CHD1, DNA helicase, Sus scrofa [A0A5K1VUK9]

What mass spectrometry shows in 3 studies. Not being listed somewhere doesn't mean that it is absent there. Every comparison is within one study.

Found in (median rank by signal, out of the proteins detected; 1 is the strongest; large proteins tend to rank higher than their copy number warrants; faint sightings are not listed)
• pancreatic ductal organoids: rank 2600 of 8300 (1 study)
• anterior pituitary cells: rank 2500 of 6400 (1 study)
• granulosa cells: rank 1900 of 3100 (1 study)